## Oryza sativa P0504D03.30-2, Trafficking protein particle complex subunit

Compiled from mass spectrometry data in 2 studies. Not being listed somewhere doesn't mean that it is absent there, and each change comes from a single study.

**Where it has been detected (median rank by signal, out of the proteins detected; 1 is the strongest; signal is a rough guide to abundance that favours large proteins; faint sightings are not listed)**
* seedling — rank 2400 of 4200 (1 study)
* leaf — rank 4100 of 7800 (1 study)
* seed — rank 3800 of 6000 (1 study)